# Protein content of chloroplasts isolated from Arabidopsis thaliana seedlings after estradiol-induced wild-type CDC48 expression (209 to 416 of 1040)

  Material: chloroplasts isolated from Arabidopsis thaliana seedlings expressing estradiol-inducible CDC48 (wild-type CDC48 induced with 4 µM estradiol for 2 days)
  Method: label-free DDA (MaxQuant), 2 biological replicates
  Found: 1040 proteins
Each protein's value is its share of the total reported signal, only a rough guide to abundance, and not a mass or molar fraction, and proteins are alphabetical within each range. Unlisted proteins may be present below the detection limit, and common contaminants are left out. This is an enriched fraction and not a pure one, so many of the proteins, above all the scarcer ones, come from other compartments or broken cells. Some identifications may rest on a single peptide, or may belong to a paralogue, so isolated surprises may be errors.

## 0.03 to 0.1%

| Gene name | Protein name | Known location |
| --- | --- | --- |
| ACP4 | Acyl carrier protein 4, chloroplastic | plastid and chloroplast |
| At1g17220 | Translation initiation factor IF-2, chloroplastic | plastid and chloroplast |
| At2g19940 | Probable N-acetyl-gamma-glutamyl-phosphate reductase, chloroplastic | plastid and chloroplast |
| At2g44920 | Thylakoid lumenal 15 kDa protein 1, chloroplastic | plastid and chloroplast |
| At3g15360 | Thioredoxin M4, chloroplastic | plastid and chloroplast |
| At4g39970 | Haloacid dehalogenase-like hydrolase domain-containing protein At4g39970 | plastid and chloroplast |
| CHLD | Magnesium-chelatase subunit ChlD, chloroplastic | plastid and chloroplast |
| CHLM | Magnesium protoporphyrin IX methyltransferase, chloroplastic | plastid and chloroplast |
| CLPB3 | Chaperone protein ClpB3, chloroplastic | plastid and chloroplast |
| CLPP4 | ATP-dependent Clp protease proteolytic subunit 4, chloroplastic | plastid and chloroplast |
| CLPR1 | ATP-dependent Clp protease proteolytic subunit-related protein 1, chloroplastic | plastid and chloroplast |
| CLPR2 | ATP-dependent Clp protease proteolytic subunit-related protein 2, chloroplastic | plastid and chloroplast |
| CP31B | RNA-binding protein CP31B, chloroplastic | plastid and chloroplast |
| CPN10-2 | 10 kDa chaperonin 2, chloroplastic | plastid and chloroplast |
| CRD1 | Magnesium-protoporphyrin IX monomethyl ester [oxidative] cyclase, chloroplastic | plastid and chloroplast |
| CYP37 | Peptidyl-prolyl cis-trans isomerase CYP37, chloroplastic | plastid and chloroplast |
| DEGP1 | Protease Do-like 1, chloroplastic | plastid and chloroplast |
| DEGP2 | Protease Do-like 2, chloroplastic | plastid and chloroplast |
| DHAD | Dihydroxy-acid dehydratase, chloroplastic | plastid and chloroplast |
| EMB86 | Alanine--tRNA ligase, chloroplastic/mitochondrial | plastid and chloroplast |
| FER1 | Ferritin-1, chloroplastic | plastid and chloroplast |
| FFC | Signal recognition particle subunit SRP54, chloroplastic | plastid and chloroplast |
| FKBP16-3 | Peptidyl-prolyl cis-trans isomerase FKBP16-3, chloroplastic | plastid and chloroplast |
| FKBP16-4 | Peptidyl-prolyl cis-trans isomerase FKBP16-4, chloroplastic | plastid and chloroplast |
| FTSH8 | ATP-dependent zinc metalloprotease FTSH 8, chloroplastic | plastid and chloroplast |
| GYRBC | DNA gyrase subunit B, chloroplastic | plastid and chloroplast |
| HEMB1 | Delta-aminolevulinic acid dehydratase 1, chloroplastic | plastid and chloroplast |
| HEME1 | Uroporphyrinogen decarboxylase 1, chloroplastic | plastid and chloroplast |
| IIL1 | 3-isopropylmalate dehydratase large subunit, chloroplastic | plastid and chloroplast |
| ISPG | 4-hydroxy-3-methylbut-2-en-1-yl diphosphate synthase (ferredoxin), chloroplastic | plastid and chloroplast |
| LAP2 | Leucine aminopeptidase 2, chloroplastic | plastid and chloroplast |
| LIL3.1 | Light-harvesting complex-like protein 3 isotype 1, chloroplastic | plastid and chloroplast |
| LYSA2 | Diaminopimelate decarboxylase 2, chloroplastic | plastid and chloroplast |
| MAP1B | Methionine aminopeptidase 1B, chloroplastic | plastid and chloroplast |
| MSR4 | Peptide methionine sulfoxide reductase A4, chloroplastic | plastid and chloroplast |
| NDPK2 | Nucleoside diphosphate kinase II, chloroplastic | plastid and chloroplast |
| OOP | Organellar oligopeptidase A, chloroplastic/mitochondrial | mitochondrion and plastid |
| OVA6 | Proline--tRNA ligase, chloroplastic/mitochondrial | plastid and chloroplast |
| PAP2 | Probable plastid-lipid-associated protein 2, chloroplastic | plastid and chloroplast |
| petD | Cytochrome b6-f complex subunit 4 | plastid and chloroplast |
| PGRL1A | PGR5-like protein 1A, chloroplastic | plastid and chloroplast |
| PHS1 | Alpha-glucan phosphorylase 1 | plastid and chloroplast |
| PKP2 | Plastidial pyruvate kinase 2 | plastid and chloroplast |
| PNP1 | Polyribonucleotide nucleotidyltransferase 1, chloroplastic | plastid and chloroplast |
| PNSB2 | Photosynthetic NDH subunit of subcomplex B 2, chloroplastic | plastid and chloroplast |
| PNSL5 | Photosynthetic NDH subunit of lumenal location 5, chloroplastic | plastid and chloroplast |
| PORC | Protochlorophyllide reductase C, chloroplastic | plastid and chloroplast |
| PPD6 | PsbP domain-containing protein 6, chloroplastic | plastid and chloroplast |
| PSAK | Photosystem I reaction center subunit psaK, chloroplastic | plastid and chloroplast |
| RFS6 | Probable galactinol--sucrose galactosyltransferase 6 |  |
| RPL18 | Large ribosomal subunit protein uL18c | plastid and chloroplast |
| RPL27 | Large ribosomal subunit protein bL27c | plastid and chloroplast |
| RPL29 | Large ribosomal subunit protein uL29c | plastid and chloroplast |
| rps14 | Small ribosomal subunit protein uS14c | plastid and chloroplast |
| rps19 | Small ribosomal subunit protein uS19c | plastid and chloroplast |
| RPS31 | Small ribosomal subunit protein bTHXc | plastid and chloroplast |
| RPS6 | Small ribosomal subunit protein bS6c | plastid and chloroplast |
| SECA1 | Protein translocase subunit SECA1, chloroplastic | plastid and chloroplast |
| TIC214 | Protein TIC 214 | plastid and chloroplast |
| TIC55 | Protein TIC 55, chloroplastic | plastid and chloroplast |
| TOC75-3 | Protein TOC75-3, chloroplastic | plastid and chloroplast |
| TPP2 | Tripeptidyl-peptidase 2 |  |
| TPT | Triose phosphate/phosphate translocator TPT, chloroplastic | plastid and chloroplast |
| TS1 | Threonine synthase 1, chloroplastic | plastid and chloroplast |
| VDE1 | Violaxanthin de-epoxidase, chloroplastic | plastid and chloroplast |

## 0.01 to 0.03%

| Gene | Name | Known location |
| --- | --- | --- |
| ABCB28 | ABC transporter B family member 28 | membrane |
| accD | Acetyl-coenzyme A carboxylase carboxyl transferase subunit beta, chloroplastic | plastid and chloroplast |
| ACR12 | ACT domain-containing protein ACR12 | plastid and chloroplast |
| AHASS1 | Acetolactate synthase small subunit 1, chloroplastic | plastid and chloroplast |
| AOC2 | Allene oxide cyclase 2, chloroplastic | plastid and chloroplast |
| APXS | L-ascorbate peroxidase S, chloroplastic/mitochondrial | mitochondrion and plastid |
| ASE2 | Amidophosphoribosyltransferase 2, chloroplastic | plastid and chloroplast |
| At1g06690 | Uncharacterized oxidoreductase At1g06690, chloroplastic | plastid and chloroplast |
| At1g24360 | 3-oxoacyl-[acyl-carrier-protein] reductase, chloroplastic | plastid and chloroplast |
| At1g32220 | Uncharacterized protein At1g32220, chloroplastic | plastid and chloroplast |
| At1g43560 | Thioredoxin Y2, chloroplastic | plastid and chloroplast |
| At1g66430 | Probable fructokinase-6, chloroplastic | plastid and chloroplast |
| At1g68590 | Small ribosomal subunit protein cS23z | plastid and chloroplast |
| At1g74260 | Probable phosphoribosylformylglycinamidine synthase, chloroplastic/mitochondrial | plastid and chloroplast |
| At2g44050 | 6,7-dimethyl-8-ribityllumazine synthase, chloroplastic | plastid and chloroplast |
| At4g24830 | Argininosuccinate synthase, chloroplastic | plastid and chloroplast |
| At4g24930 | Thylakoid lumenal 17.9 kDa protein, chloroplastic | plastid and chloroplast |
| At5g35170 | Adenylate kinase 5, chloroplastic | plastid and chloroplast |
| At5g47190 | Large ribosomal subunit protein bL19cy | plastid and chloroplast |
| At5g47840 | Adenylate kinase 2, chloroplastic | plastid and chloroplast |
| atpI | ATP synthase subunit a, chloroplastic | plastid and chloroplast |
| ATS1 | Glycerol-3-phosphate acyltransferase, chloroplastic | plastid and chloroplast |
| CARA | Carbamoyl phosphate synthase small chain, chloroplastic | plastid and chloroplast |
| CBSX2 | CBS domain-containing protein CBSX2, chloroplastic | plastid and chloroplast |
| CCB1 | Protein COFACTOR ASSEMBLY OF COMPLEX C SUBUNIT B CCB1, chloroplastic | plastid and chloroplast |
| CLPD | Chaperone protein ClpD, chloroplastic | plastid and chloroplast |
| clpP1 | Chloroplastic ATP-dependent Clp protease proteolytic subunit 1 | plastid and chloroplast |
| CLPP3 | ATP-dependent Clp protease proteolytic subunit 3, chloroplastic | plastid and chloroplast |
| CLPP6 | ATP-dependent Clp protease proteolytic subunit 6, chloroplastic | plastid and chloroplast |
| CLPR3 | ATP-dependent Clp protease proteolytic subunit-related protein 3, chloroplastic | plastid and chloroplast |
| CLPR4 | ATP-dependent Clp protease proteolytic subunit-related protein 4, chloroplastic | plastid and chloroplast |
| CLPT1 | ATP-dependent Clp protease ATP-binding subunit CLPT1, chloroplastic | plastid and chloroplast |
| CLPT2 | ATP-dependent Clp protease ATP-binding subunit CLPT2, chloroplastic | plastid and chloroplast |
| COR15B | Protein COLD-REGULATED 15B, chloroplastic | plastid and chloroplast |
| CP29A | 29 kDa ribonucleoprotein, chloroplastic | plastid and chloroplast |
| CYP26-2 | Peptidyl-prolyl cis-trans isomerase CYP26-2, chloroplastic | plastid and chloroplast |
| CYP28 | Peptidyl-prolyl cis-trans isomerase CYP28, chloroplastic | plastid and chloroplast |
| DAPB1 | 4-hydroxy-tetrahydrodipicolinate reductase 1, chloroplastic | plastid and chloroplast |
| DIT1 | Dicarboxylate transporter 1, chloroplastic | plastid and chloroplast |
| DVR | Divinyl chlorophyllide a 8-vinyl-reductase, chloroplastic | plastid and chloroplast |
| DXR | 1-deoxy-D-xylulose 5-phosphate reductoisomerase, chloroplastic | plastid and chloroplast |
| EDD1 | Glycine--tRNA ligase, chloroplastic/mitochondrial 2 | plastid and chloroplast |
| EMB1144 | Chorismate synthase, chloroplastic | plastid and chloroplast |
| EMB2247 | Valine--tRNA ligase, chloroplastic/mitochondrial 2 | plastid and chloroplast |
| EMB2761 | Threonine--tRNA ligase, chloroplastic/mitochondrial 2 | plastid and chloroplast |
| EMB3003 | Dihydrolipoyllysine-residue acetyltransferase component 5 of pyruvate dehydrogenase complex, chloroplastic | plastid and chloroplast |
| FAB2 | Stearoyl-[acyl-carrier-protein] 9-desaturase 7, chloroplastic | plastid and chloroplast |
| FBA3 | Fructose-bisphosphate aldolase 3, chloroplastic | plastid and chloroplast |
| FER3 | Ferritin-3, chloroplastic | plastid and chloroplast |
| FKBP13 | Peptidyl-prolyl cis-trans isomerase FKBP13, chloroplastic | plastid and chloroplast |
| FKBP17-2 | Peptidyl-prolyl cis-trans isomerase FKBP17-2, chloroplastic | plastid and chloroplast |
| FKBP18 | Peptidyl-prolyl cis-trans isomerase FKBP18, chloroplastic | plastid and chloroplast |
| FKBP19 | Peptidyl-prolyl cis-trans isomerase FKBP19, chloroplastic | plastid and chloroplast |
| FLN2 | Fructokinase-like 2, chloroplastic | plastid and chloroplast |
| FLU | Protein FLUORESCENT IN BLUE LIGHT, chloroplastic | plastid and chloroplast |
| FTRC | Ferredoxin-thioredoxin reductase catalytic chain, chloroplastic | plastid and chloroplast |
| FZL | Probable transmembrane GTPase FZO-like, chloroplastic | plastid and chloroplast |
| G6PD1 | Glucose-6-phosphate 1-dehydrogenase 1, chloroplastic | plastid and chloroplast |
| GATA | Glutamyl-tRNA(Gln) amidotransferase subunit A, chloroplastic/mitochondrial | mitochondrion and plastid |
| GATB | Glutamyl-tRNA(Gln) amidotransferase subunit B, chloroplastic/mitochondrial | mitochondrion and plastid |
| GC1 | Epimerase family protein SDR39U1 homolog, chloroplastic | plastid and chloroplast |
| GLO1 | Glycolate oxidase 1 | peroxisome |
| GLT1 | Glutamate synthase 1 [NADH], chloroplastic | plastid and chloroplast |
| GLYR2 | Glyoxylate/succinic semialdehyde reductase 2, chloroplastic | plastid and chloroplast |
| GSA1 | Glutamate-1-semialdehyde 2,1-aminomutase 1, chloroplastic | plastid and chloroplast |
| GSH1 | Glutamate--cysteine ligase, chloroplastic | plastid and chloroplast |
| GSTF8 | Glutathione S-transferase F8, chloroplastic | plastid and chloroplast |
| GWD3 | Phosphoglucan, water dikinase, chloroplastic | plastid and chloroplast |
| HISN4 | Imidazole glycerol phosphate synthase hisHF, chloroplastic | plastid and chloroplast |
| HO1 | Heme oxygenase 1, chloroplastic | plastid and chloroplast |
| IMDH2 | 3-isopropylmalate dehydrogenase 2, chloroplastic | plastid and chloroplast |
| IMDH3 | 3-isopropylmalate dehydrogenase 3, chloroplastic | plastid and chloroplast |
| IMPL1 | Phosphatase IMPL1, chloroplastic | plastid and chloroplast |
| IPMS1 | 2-isopropylmalate synthase 1, chloroplastic | plastid and chloroplast |
| ISPD | 2-C-methyl-D-erythritol 4-phosphate cytidylyltransferase, chloroplastic | plastid and chloroplast |
| ISPH | 4-hydroxy-3-methylbut-2-enyl diphosphate reductase, chloroplastic | plastid and chloroplast |
| KAS2 | 3-oxoacyl-[acyl-carrier-protein] synthase II, chloroplastic | plastid and chloroplast |
| KEA1 | K(+) efflux antiporter 1, chloroplastic | plastid and chloroplast |
| LIL3.2 | Light-harvesting complex-like protein 3 isotype 2, chloroplastic | plastid and chloroplast |
| LPA3 | Protein LPA3 | plastid and chloroplast |
| NDC1 | Alternative NAD(P)H-ubiquinone oxidoreductase C1, chloroplastic/mitochondrial | mitochondrion and plastid |
| ndhH | NAD(P)H-quinone oxidoreductase subunit H, chloroplastic | plastid and chloroplast |
| ndhS | NAD(P)H-quinone oxidoreductase subunit S, chloroplastic | plastid and chloroplast |
| OHP2 | Light-harvesting complex-like protein OHP2, chloroplastic | plastid and chloroplast |
| OVA1 | Methionine--tRNA ligase, chloroplastic/mitochondrial | plastid and chloroplast |
| OVA2 | Isoleucine--tRNA ligase, chloroplastic/mitochondrial | plastid and chloroplast |
| OVA4 | Tryptophan--tRNA ligase, chloroplastic/mitochondrial | plastid and chloroplast |
| PAO | Pheophorbide a oxygenase, chloroplastic | plastid and chloroplast |
| PAP11 | Probable plastid-lipid-associated protein 11, chloroplastic | plastid and chloroplast |
| PAP12 | Probable plastid-lipid-associated protein 12, chloroplastic | plastid and chloroplast |
| PAP13 | Probable plastid-lipid-associated protein 13, chloroplastic | plastid and chloroplast |
| PAP8 | Probable plastid-lipid-associated protein 8, chloroplastic | plastid and chloroplast |
| PAP9 | Probable plastid-lipid-associated protein 9, chloroplastic | plastid and chloroplast |
| PDH-E1 ALPHA | Pyruvate dehydrogenase E1 component subunit alpha-3, chloroplastic | plastid and chloroplast |
| PDS | 15-cis-phytoene desaturase, chloroplastic/chromoplastic | plastid and chloroplast |
| PGD3 | 6-phosphogluconate dehydrogenase, decarboxylating 3, chloroplastic | plastid and chloroplast |
| PGDH1 | D-3-phosphoglycerate dehydrogenase 1, chloroplastic | plastid and chloroplast |
| PGDH3 | D-3-phosphoglycerate dehydrogenase 3, chloroplastic | plastid and chloroplast |
| PKP1 | Plastidial pyruvate kinase 1, chloroplastic | plastid and chloroplast |
| PNSB1 | Photosynthetic NDH subunit of subcomplex B 1, chloroplastic | plastid and chloroplast |
| PNSL1 | Photosynthetic NDH subunit of lumenal location 1, chloroplastic | plastid and chloroplast |
| PNSL2 | Photosynthetic NDH subunit of lumenal location 2, chloroplastic | plastid and chloroplast |
| PNSL3 | Photosynthetic NDH subunit of lumenal location 3, chloroplastic | plastid and chloroplast |
| PPD1 | PsbP domain-containing protein 1, chloroplastic | plastid and chloroplast |
| PPD3 | PsbP domain-containing protein 3, chloroplastic | plastid and chloroplast |
| PPD4 | PsbP domain-containing protein 4, chloroplastic | plastid and chloroplast |
| PPD5 | PsbP domain-containing protein 5, chloroplastic | plastid and chloroplast |
| PSB28 | Photosystem II reaction center PSB28 protein, chloroplastic | plastid and chloroplast |
| PSRP5 | Large ribosomal subunit protein cL37 | plastid and chloroplast |
| PYD1 | Dihydropyrimidine dehydrogenase (NADP(+)), chloroplastic | plastid and chloroplast |
| RAF1.2 | Rubisco accumulation factor 1.2, chloroplastic | plastid and chloroplast |
| RCCR | Red chlorophyll catabolite reductase, chloroplastic | plastid and chloroplast |
| RER4 | Protein RETICULATA-RELATED 4, chloroplastic | plastid and chloroplast |
| RIDA | Reactive Intermediate Deaminase A, chloroplastic | plastid and chloroplast |
| RPL17 | Large ribosomal subunit protein bL17c | plastid and chloroplast |
| rpl22 | Large ribosomal subunit protein uL22c | plastid and chloroplast |
| rpl23-A | Large ribosomal subunit protein uL23cz/uL23cy | plastid and chloroplast |
| RPL28 | Large ribosomal subunit protein bL28c | plastid and chloroplast |
| rpl32 | Large ribosomal subunit protein bL32c | plastid and chloroplast |
| rpl33 | Large ribosomal subunit protein bL33c | plastid and chloroplast |
| RPL35 | Large ribosomal subunit protein bL35c | plastid and chloroplast |
| rpoB | DNA-directed RNA polymerase subunit beta | plastid and chloroplast |
| RPS10 | Small ribosomal subunit protein uS10c | plastid and chloroplast |
| rps18 | Small ribosomal subunit protein bS18c | plastid and chloroplast |
| SBE2.1 | 1,4-alpha-glucan-branching enzyme 2-1, chloroplastic/amyloplastic | plastid and chloroplast |
| SHM3 | Serine hydroxymethyltransferase 3, chloroplastic | plastid and chloroplast |
| SPPA | Serine protease SPPA, chloroplastic | plastid and chloroplast |
| SQD1 | UDP-sulfoquinovose synthase, chloroplastic | plastid and chloroplast |
| SS1 | Starch synthase 1, chloroplastic/amyloplastic | plastid and chloroplast |
| SSU1 | 3-isopropylmalate dehydratase small subunit 1 | plastid and chloroplast |
| STN7 | Serine/threonine-protein kinase STN7, chloroplastic | plastid and chloroplast |
| SUFE1 | SufE-like protein 1, chloroplastic/mitochondrial | plastid and chloroplast |
| SYNO | Asparagine--tRNA ligase, chloroplastic/mitochondrial | plastid and chloroplast |
| TGD2 | Protein TRIGALACTOSYLDIACYLGLYCEROL 2, chloroplastic | plastid and chloroplast |
| THI1 | Thiamine thiazole synthase, chloroplastic | plastid and chloroplast |
| TIC40 | Protein TIC 40, chloroplastic | plastid and chloroplast |
| TL20.3 | Thylakoid lumenal protein TL20.3, chloroplastic | plastid and chloroplast |
| UP3 | Stress-response A/B barrel domain-containing protein UP3 | peroxisome |
| UPP | Uracil phosphoribosyltransferase, chloroplastic | plastid and chloroplast |
| WIN1 | Acetylornithine aminotransferase, chloroplastic/mitochondrial | plastid and chloroplast |
| Y3IP1 | Ycf3-interacting protein 1, chloroplastic | plastid and chloroplast |
| ZDS1 | Zeta-carotene desaturase, chloroplastic/chromoplastic | plastid and chloroplast |
| ZEP | Zeaxanthin epoxidase, chloroplastic | plastid and chloroplast |